**Mus musculus Cnih1, Protein cornichon homolog 1 [O35372]**

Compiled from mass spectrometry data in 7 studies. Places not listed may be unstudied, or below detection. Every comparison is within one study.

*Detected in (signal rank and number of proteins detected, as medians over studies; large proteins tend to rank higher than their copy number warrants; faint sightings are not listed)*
* full-grown oocytes [rank 1500 of 3400 (1 study)]
* skeletal muscle [rank 3800 of 6600 (2 studies, 3100 to 4500)]
* hippocampus [rank 4100 of 5800 (1 study)]
* intestine [rank 4900 of 8000 (1 study)]
* spleen [rank 5200 of 8700 (2 studies, 5000 to 5300)]

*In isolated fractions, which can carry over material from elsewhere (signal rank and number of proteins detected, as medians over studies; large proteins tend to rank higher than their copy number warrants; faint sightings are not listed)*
* cortical neuron soma, soma [rank 1600 of 5800 (1 study)]

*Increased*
* anti-CD40 (40 h) vs naive, in B cells purified from lymph nodes of adult C57BL/6 mice: quantified only in CD40 (n=3)
* APP NL-G-F knock-in vs wild type, 12 months old, in CD11b-positive microglia isolated from cerebrum of mice: 1.7× (n=3)